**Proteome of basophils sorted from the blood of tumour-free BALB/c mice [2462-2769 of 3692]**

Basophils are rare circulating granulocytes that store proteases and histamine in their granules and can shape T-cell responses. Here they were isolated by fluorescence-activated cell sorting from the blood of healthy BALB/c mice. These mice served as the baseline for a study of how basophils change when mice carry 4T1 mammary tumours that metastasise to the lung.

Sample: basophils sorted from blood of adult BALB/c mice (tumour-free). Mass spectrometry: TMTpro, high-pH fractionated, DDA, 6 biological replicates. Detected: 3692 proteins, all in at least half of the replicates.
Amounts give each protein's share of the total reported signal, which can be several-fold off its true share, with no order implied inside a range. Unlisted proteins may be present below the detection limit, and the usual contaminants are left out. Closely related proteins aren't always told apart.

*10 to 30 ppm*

| Gene | Protein name |
| --- | --- |
| Abcf2 | ATP-binding cassette sub-family F member 2 |
| Abracl | Costars family protein ABRACL |
| Acap2 | Arf-GAP with coiled-coil, ANK repeat and PH domain-containing protein |
| Aco1 | Cytoplasmic aconitate hydratase |
| Acox1 | Peroxisomal acyl-coenzyme A oxidase 1 |
| Actr5 | Actin-related protein 5 |
| Acy1 | N-acyl-aliphatic-L-amino acid amidohydrolase |
| Adgre1 | Adhesion G protein-coupled receptor E1 |
| Adissp | Adipose-secreted signaling protein |
| Adnp | Activity-dependent neuroprotector homeobox protein |
| Adprh | ADP-ribosylhydrolase ARH1 |
| Adprs | ADP-ribosylhydrolase ARH3 |
| Aga | N(4)-(beta-N-acetylglucosaminyl)-L-asparaginase |
| Ankle2 | Ankyrin repeat and LEM domain-containing protein 2 |
| Ap1g2 | AP-1 complex subunit gamma-like 2 |
| Ap2s1 | AP-2 complex subunit sigma |
| Arfgap3 | ADP-ribosylation factor GTPase-activating protein 3 |
| Arhgap18 | Rho GTPase-activating protein 18 |
| Arid3a | AT-rich interactive domain-containing protein 3A |
| Arl1 | ADP-ribosylation factor-like protein 1 |
| Arl3 | ADP-ribosylation factor-like protein 3 |
| Arl6ip1 | ADP-ribosylation factor-like protein 6-interacting protein 1 |
| Armc8 | Armadillo repeat-containing protein 8 |
| Arrb1 | Beta-arrestin-1 |
| Asrgl1 | Isoaspartyl peptidase/L-asparaginase |
| Atad2b | ATPase family, AAA domain containing 2B |
| Atp6v1f | V-type proton ATPase subunit F |
| Auh | AU RNA binding protein/enoyl-coenzyme A hydratase |
| Bag6 | Large proline-rich protein BAG6 |
| Bak1 | Bcl-2 homologous antagonist/killer |
| Bola2 | BolA-like protein 2 |
| Bphl | Serine hydrolase BPHL |
| Brcc3 | Lys-63-specific deubiquitinase BRCC36 |
| Brd8 | Bromodomain-containing protein 8 |
| C2cd5 | C2 domain-containing protein 5 |
| Card9 | Caspase recruitment domain-containing protein 9 |
| Carm1 | Histone-arginine methyltransferase CARM1 |
| Cars1 | Cysteine--tRNA ligase, cytoplasmic |
| Cbr2 | Carbonyl reductase [NADPH] 2 |
| Cc2d1a | Coiled-coil and C2 domain-containing protein 1A |
| Ccdc93 | Coiled-coil domain-containing protein 93 |
| Ccs | Copper chaperone for superoxide dismutase |
| Cdk1 | Cyclin-dependent kinase 1 |
| Cds2 | Phosphatidate cytidylyltransferase 2 |
| Cebpb | CCAAT/enhancer-binding protein beta |
| Celf1 | CUGBP, Elav-like family member 1 |
| Cenpa | Histone H3-like centromeric protein A |
| Chd3 | DNA helicase |
| Clasp2 | CLIP associating protein 2 |
| Clptm1 | Putative lipid scramblase CLPTM1 |
| Cnot10 | CCR4-NOT transcription complex subunit 10 |
| Cnst | Consortin |
| Coasy | Bifunctional coenzyme A synthase |
| Colgalt1 | Procollagen galactosyltransferase 1 |
| Cops5 | COP9 signalosome complex subunit 5 |
| Cops7b | COP9 signalosome complex subunit 7b |
| Crk | Adapter molecule crk |
| Csnk2b | Casein kinase II subunit beta |
| Csrp3 | Cysteine and glycine-rich protein 3 |
| Cstf1 | Cleavage stimulation factor subunit 1 |
| Cul2 | Cullin-2 |
| Cux1 | Protein CASP |
| Cyp4f14 | Leukotriene-B4 omega-hydroxylase 3 |
| Cyp51a1 | Lanosterol 14-alpha demethylase |
| Daglb | Diacylglycerol lipase-beta |
| Dcxr | L-xylulose reductase |
| Derl1 | Derlin-1 |
| Derpc | Decreased expression in renal and prostate cancer protein |
| Dhrs11 | Dehydrogenase/reductase SDR family member 11 |
| Diaph2 | Protein diaphanous homolog 2 |
| Dido1 | Death-inducer obliterator 1 |
| Dis3l2 | DIS3-like exonuclease 2 |
| Dnase2 | Deoxyribonuclease-2-alpha |
| Dnttip1 | Deoxynucleotidyltransferase terminal-interacting protein 1 |
| Dock7 | Dedicator of cytokinesis 7 |
| Dpm3 | Dolichol-phosphate mannosyltransferase subunit 3 |
| Drg2 | Developmentally-regulated GTP-binding protein 2 |
| Dync1li2 | Cytoplasmic dynein 1 light intermediate chain 2 |
| Eif2a | Eukaryotic translation initiation factor 2A |
| Eif2b1 | Translation initiation factor eIF2B subunit alpha |
| Eif4g3 | Eukaryotic translation initiation factor 4 gamma, 3 |
| Emc2 | ER membrane protein complex subunit 2 |
| Ergic1 | Endoplasmic reticulum-Golgi intermediate compartment protein 1 |
| Ergic3 | Endoplasmic reticulum-Golgi intermediate compartment protein 3 |
| Ets1 | Protein C-ets-1 |
| Evpl | Envoplakin |
| Exoc7 | Exocyst complex component 7 |
| Exosc3 | Exosome complex component RRP40 |
| Exosc8 | Exosome complex component RRP43 |
| Fads1 | Acyl-CoA (8-3)-desaturase |
| Fam177a1 | Protein FAM177A1 |
| Fam184a | Family with sequence similarity 184, member A |
| Fech | Ferrochelatase, mitochondrial |
| Fes | Tyrosine-protein kinase Fes/Fps |
| Fkbp1a | Peptidyl-prolyl cis-trans isomerase FKBP1A |
| Flnc | Filamin-C |
| Frmd8 | FERM domain-containing protein 8 |
| Fubp3 | Far upstream element (FUSE) binding protein 3 |
| G3bp2 | Ras GTPase-activating protein-binding protein 2 |
| Galnt2 | Polypeptide N-acetylgalactosaminyltransferase 2 |
| Gapvd1 | GTPase-activating protein and VPS9 domain-containing protein 1 |
| Gatd1 | Glutamine amidotransferase-like class 1 domain-containing protein 1 |
| Gatm | Glycine amidinotransferase, mitochondrial |
| Gba2 | Non-lysosomal glucosylceramidase |
| Gbp3 | Guanylate-binding protein 3 |
| Gigyf2 | GRB10-interacting GYF protein 2 |
| Gk | Glycerol kinase |
| Gmpr | GMP reductase 1 |
| Grk6 | G protein-coupled receptor kinase |
| Hal | Histidine ammonia-lyase |
| Hbb-bs | Hemoglobin, beta adult s chain |
| Hdhd2 | Haloacid dehalogenase-like hydrolase domain-containing protein 2 |
| Herc4 | Probable E3 ubiquitin-protein ligase HERC4 |
| Hint2 | Adenosine 5'-monophosphoramidase HINT2 |
| Hmga2 | High mobility group AT-hook 2 |
| Hpf1 | Histone PARylation factor 1 |
| Hspb1 | Heat shock protein beta-1 |
| Ier3ip1 | Immediate early response 3-interacting protein 1 |
| Ighv6-6 | Immunoglobulin heavy variable 6-6 |
| Il1rl1 | Interleukin-1 receptor-like 1 |
| Ints1 | Integrator complex subunit 1 |
| Ipo7 | Importin-7 |
| Ipo9 | Importin-9 |
| Irag2 | Inositol 1,4,5-triphosphate receptor associated 2 |
| Irak3 | Interleukin-1 receptor-associated kinase 3 |
| Irf2bp2 | Interferon regulatory factor 2-binding protein 2 |
| Itga1 | Integrin alpha-1 |
| Kalrn | Kalirin |
| Kctd12 | Potassium channel tetramerisation domain containing 12 |
| Kif13b | Kinesin family member 13B |
| Krr1 | KRR1 small subunit processome component homolog |
| Krt8 | Keratin, type II cytoskeletal 8 |
| Lonp2 | Lon protease homolog 2, peroxisomal |
| Lrch3 | Leucine-rich repeats and calponin homology (CH) domain containing 3 |
| Ltb4r | Leukotriene B4 receptor 1 |
| Macroh2a1 | Core histone macro-H2A.1 |
| Mboat1 | Membrane-bound glycerophospholipid O-acyltransferase 1 |
| Mcrip1 | Mapk-regulated corepressor-interacting protein 1 |
| Meaf6 | Chromatin modification-related protein MEAF6 |
| Micu1 | Calcium uptake protein 1, mitochondrial |
| Mindy1 | Ubiquitin carboxyl-terminal hydrolase MINDY-1 |
| Mix23 | Protein MIX23 |
| Mms19 | MMS19 nucleotide excision repair protein homolog |
| Mndal | Myeloid cell nuclear differentiation antigen-like protein |
| Mospd2 | Motile sperm domain-containing protein 2 |
| Mpdu1 | Mannose-P-dolichol utilization defect 1 protein |
| Mrpl43 | Large ribosomal subunit protein mL43 |
| Mrps16 | Small ribosomal subunit protein bS16m |
| Mrto4 | mRNA turnover protein 4 homolog |
| Msh2 | DNA mismatch repair protein Msh2 |
| Mtmr1 | phosphatidylinositol-3,5-bisphosphate 3-phosphatase |
| Myadm | Myeloid-associated differentiation marker |
| Mycbp | c-Myc-binding protein |
| Myef2 | Myelin expression factor 2 |
| Naaa | N-acylethanolamine-hydrolyzing acid amidase |
| Nat10 | RNA cytidine acetyltransferase |
| Nceh1 | Neutral cholesterol ester hydrolase 1 |
| Nckap1 | Nck-associated protein 1 |
| Ndufa6 | NADH dehydrogenase [ubiquinone] 1 alpha subcomplex subunit 6 |
| Ndufb11 | NADH dehydrogenase [ubiquinone] 1 beta subcomplex subunit 11, mitochondrial |
| Ndufb6 | NADH dehydrogenase [ubiquinone] 1 beta subcomplex subunit 6 |
| Ndufb8 | NADH dehydrogenase [ubiquinone] 1 beta subcomplex subunit 8, mitochondrial |
| Nek9 | Serine/threonine-protein kinase Nek9 |
| Nelfb | Negative elongation factor B |
| Nfatc2 | Nuclear factor of activated T-cells, cytoplasmic 2 |
| Nhp2 | H/ACA ribonucleoprotein complex subunit 2 |
| Nif3l1 | NIF3-like protein 1 |
| Nlrx1 | NLR family member X1 |
| Nop9 | Nucleolar protein 9 |
| Nptn | Neuroplastin |
| Nudt3 | Diphosphoinositol polyphosphate phosphohydrolase 1 |
| Nudt9 | ADP-ribose pyrophosphatase, mitochondrial |
| Numb | Protein numb homolog |
| Nup160 | Nuclear pore complex protein Nup160 |
| Nup85 | Nuclear pore complex protein Nup85 |
| Oat | Ornithine aminotransferase, mitochondrial |
| Odr4 | Protein odr-4 homolog |
| Osbpl8 | Oxysterol-binding protein-related protein 8 |
| Osbpl9 | Oxysterol-binding protein |
| Paip1 | Polyadenylate-binding protein-interacting protein 1 |
| Papss2 | Bifunctional 3'-phosphoadenosine 5'-phosphosulfate synthase 2 |
| Parp3 | Protein mono-ADP-ribosyltransferase PARP3 |
| Pcca | Propionyl-CoA carboxylase alpha chain, mitochondrial |
| Pccb | Propionyl-CoA carboxylase beta chain, mitochondrial |
| Pcyox1 | Prenylcysteine oxidase 1 |
| Pdlim1 | PDZ and LIM domain protein 1 |
| Pelo | Protein pelota homolog |
| Pfdn6 | Prefoldin subunit 6 |
| Pglyrp1 | Peptidoglycan recognition protein 1 |
| Pgm2l1 | Glucose 1,6-bisphosphate synthase |
| Phf3 | PHD finger protein 3 |
| Plekhg3 | Pleckstrin homology domain-containing family G member 3 |
| Plg | Plasminogen |
| Plscr1 | Phospholipid scramblase 1 |
| Pmpcb | Mitochondrial-processing peptidase subunit beta |
| Polr2c | DNA-directed RNA polymerase II subunit RPB3 |
| Polr2g | DNA-directed RNA polymerase II subunit RPB7 |
| Pon2 | Serum paraoxonase/arylesterase 2 |
| Ppcs | Phosphopantothenate--cysteine ligase |
| Ppme1 | Protein phosphatase methylesterase 1 |
| Ppp4r1 | Serine/threonine-protein phosphatase 4 regulatory subunit 1 |
| Pqbp1 | Polyglutamine-binding protein 1 |
| Prdx4 | Peroxiredoxin-4 |
| Prkcb | Protein kinase C beta type |
| Prkd2 | Serine/threonine-protein kinase D2 |
| Prps2 | Ribose-phosphate pyrophosphokinase 2 |
| Psd4 | PH and SEC7 domain-containing protein 4 |
| Pstpip2 | Proline-serine-threonine phosphatase-interacting protein 2 |
| Ptgr1 | Prostaglandin reductase 1 |
| Ptpn9 | Tyrosine-protein phosphatase non-receptor type 9 |
| Ptpra | Receptor-type tyrosine-protein phosphatase alpha |
| Ptrh2 | Peptidyl-tRNA hydrolase 2, mitochondrial |
| Pum2 | Pumilio homolog 2 |
| Pum3 | Pumilio homolog 3 |
| Purb | Transcriptional regulator protein Pur-beta |
| Qdpr | Dihydropteridine reductase |
| Rabif | Guanine nucleotide exchange factor MSS4 |
| Rap2b | Ras-related protein Rap-2b |
| Rapgef2 | Rap guanine nucleotide exchange factor 2 |
| Rb1 | Retinoblastoma-associated protein |
| Rb1cc1 | RB1-inducible coiled-coil protein 1 |
| Rbbp5 | Retinoblastoma-binding protein 5 |
| Rbm15b | Putative RNA-binding protein 15B |
| Rbm26 | RNA-binding protein 26 |
| Rbm28 | RNA-binding protein 28 |
| Rbm6 | RNA binding motif protein 6 |
| Rchy1 | RING finger and CHY zinc finger domain-containing protein 1 |
| Rcn3 | Reticulocalbin-3 |
| Rdh12 | Retinol dehydrogenase 12 |
| Recql | ATP-dependent DNA helicase Q1 |
| Rel | Reticuloendotheliosis oncogene |
| Rexo2 | Oligoribonuclease, mitochondrial |
| Rfc2 | Replication factor C subunit 2 |
| Rhot2 | Mitochondrial Rho GTPase 2 |
| Ripk1 | Receptor-interacting serine/threonine-protein kinase 1 |
| Rmdn1 | Regulator of microtubule dynamics protein 1 |
| Rnaseh2c | Ribonuclease H2, subunit C |
| Rnf167 | E3 ubiquitin-protein ligase RNF167 |
| Rpe | Ribulose-phosphate 3-epimerase |
| Rps6ka4 | Ribosomal protein S6 kinase alpha-4 |
| Rrp12 | RRP12-like protein |
| Rtf1 | RNA polymerase-associated protein RTF1 homolog |
| S100a4 | Protein S100-A4 |
| Samm50 | Sorting and assembly machinery component 50 homolog |
| Sar1b | Small COPII coat GTPase SAR1B |
| Scaf11 | SR-related CTD-associated factor 11 |
| Scamp3 | Secretory carrier-associated membrane protein |
| Scrib | Protein scribble homolog |
| Sdsl | Serine dehydratase-like |
| Sec24b | SEC24 homolog B, COPII coat complex component |
| Sec24d | SEC24 homolog D, COPII coat complex component |
| Seh1l | Nucleoporin SEH1 |
| Serpina3n | Serine protease inhibitor A3N |
| Sf3b5 | Splicing factor 3B subunit 5 |
| Sgta | Small glutamine-rich tetratricopeptide repeat-containing protein alpha |
| Sh3glb1 | Endophilin-B1 |
| Shc1 | SHC-transforming protein 1 |
| Snf8 | Vacuolar-sorting protein SNF8 |
| Snrpe | Small nuclear ribonucleoprotein E |
| Sntb1 | Beta-1-syntrophin |
| Snx12 | Sorting nexin 12 |
| Snx18 | Sorting nexin |
| Sos2 | Son of sevenless homolog 2 |
| Spag9 | C-Jun-amino-terminal kinase-interacting protein 4 |
| Sptbn4 | Spectrin beta chain |
| Spty2d1 | Protein SPT2 homolog |
| Sqstm1 | Sequestosome-1 |
| Ssr4 | Translocon-associated protein subunit delta |
| St14 | Suppressor of tumorigenicity 14 protein homolog |
| Stat5a | Signal transducer and activator of transcription 5A |
| Stn1 | CST complex subunit STN1 |
| Strn3 | Striatin-3 |
| Strn4 | Striatin-4 |
| Stxbp3 | Syntaxin-binding protein 3 |
| Surf6 | Surfeit locus protein 6 |
| Svil | Supervillin |
| Tax1bp1 | Tax1-binding protein 1 homolog |
| Tbc1d15 | TBC1 domain family member 15 |
| Tecpr1 | Tectonin beta-propeller repeat-containing protein 1 |
| Tfeb | Transcription factor EB |
| Timm44 | Mitochondrial import inner membrane translocase subunit TIM44 |
| Timm9 | Mitochondrial import inner membrane translocase subunit Tim9 |
| Tmem209 | Transmembrane protein 209 |
| Tom1 | Target of myb1 trafficking protein |
| Tomm40 | Mitochondrial import receptor subunit TOM40 homolog |
| Tor1a | Torsin-1A |
| Tppp3 | Tubulin polymerization-promoting protein family member 3 |
| Treml1 | Trem-like transcript 1 protein |
| Trim56 | E3 ubiquitin-protein ligase TRIM56 |
| Tsfm | Elongation factor Ts, mitochondrial |
| Tulp3 | Tubby-related protein 3 |
| Txlna | Alpha-taxilin |
| Ubap2l | Ubiquitin-associated protein 2-like |
| Ube2f | NEDD8-conjugating enzyme UBE2F |
| Ubl4a | Ubiquitin-like protein 4A |
| Ubxn7 | UBX domain-containing protein 7 |
| Utrn | Utrophin |
| Vac14 | Protein VAC14 homolog |
| Vezf1 | Vascular endothelial zinc finger 1 |
| Vps53 | Vacuolar protein sorting-associated protein 53 homolog |
| Xpc | DNA repair protein complementing XP-C cells homolog |
| Xpo4 | Exportin-4 |
| Ythdc1 | YTH domain-containing protein 1 |
| Zbp1 | Z-DNA-binding protein 1 |
| Zc3h13 | Zinc finger CCCH type containing 13 |
| Zc3h14 | Zinc finger CCCH domain-containing protein 14 |
| Zcchc8 | Zinc finger CCHC domain-containing protein 8 |
| Zranb2 | Zinc finger Ran-binding domain-containing protein 2 |